## Zar1 – Zygote arrest protein 1, Mus musculus

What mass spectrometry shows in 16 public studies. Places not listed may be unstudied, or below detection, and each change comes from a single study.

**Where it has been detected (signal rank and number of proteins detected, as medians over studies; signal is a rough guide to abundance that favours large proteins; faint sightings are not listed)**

• germinal vesicle oocytes [no. 170 of 3800 (2 studies, 120 to 220)]
• MII oocytes [no. 390 of 5200 (3 studies, 370 to 560)]
• oocytes [no. 250 of 2000 (9 studies, middle half 210 to 330)]
• late 1-cell embryo [no. 660 of 5200 (2 studies, 420 to 900)]
• 1-cell embryo [no. 440 of 2000 (2 studies, 380 to 500)]
• metaphase II oocytes [no. 480 of 1600 (1 study)]
• full-grown oocytes [no. 870 of 3200 (2 studies, 190 to 1600)]
• ovary [no. 1600 of 7900 (1 study)]
• mini-oocytes [no. 2600 of 6000 (1 study)]
• late 2-cell embryo [no. 3000 of 5200 (2 studies, 2500 to 3600)]

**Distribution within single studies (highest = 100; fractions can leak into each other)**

• germinal vesicle oocytes 100, metaphase II oocytes 32, 1-cell embryo 29
• MII oocytes 100, late 1-cell embryo 53, late 2-cell embryo 6
• MII oocytes 100, late 1-cell embryo 82, late 2-cell embryo 11, 4-cell embryo 8, down to blastocyst 4

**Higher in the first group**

• cycloheximide (12 h) vs untreated (12 h) — cultured early preimplantation embryos of mice — 2.1-fold (n=2)
• postnatal day 5 vs day 2 — oocytes isolated from mouse ovaries — 41-fold (n=6)

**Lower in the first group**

• blastocyst vs full-grown oocyte — blastocysts from C57BL/6J female x PWK/PhJ male mice, cultured in vitro from 8-cell embryos vs full-grown oocytes of C57BL/6J female mice — quantified only in Full-grown oocyte (n=2)
• untreated culture for 12 h vs 0 h — cultured early preimplantation embryos of mice — 3.1-fold (n=2)
• late 1-cell embryos vs MII oocytes — late 1-cell embryos of B6D2F1 mice vs metaphase II oocytes of B6D2F1 mice — 1.9-fold (n=2)
• late 2-cell embryos vs late 1-cell embryos — late 2-cell embryos of B6D2F1 mice vs late 1-cell embryos of B6D2F1 mice — 8.4-fold (n=2)
• late 2-cell embryo vs late 1-cell embryo — mouse oocytes and preimplantation embryos — 7.6-fold (n=3)
• 4F mini-oocytes (day 21) vs in vivo fully grown oocytes — oocyte-like cells (mini-oocytes) induced in culture from mouse embryonic stem cells vs fully grown oocytes collected from ovaries of mice — 2.3-fold (n=3)
• 8F mini-oocytes (day 21) vs in vivo fully grown oocytes — oocyte-like cells (mini-oocytes) induced in culture from mouse embryonic stem cells vs fully grown oocytes collected from ovaries of mice — 2.3-fold (n=3)
• metaphase I vs germinal vesicle stage — fully grown oocytes of adult mice — 2.9-fold (n=2)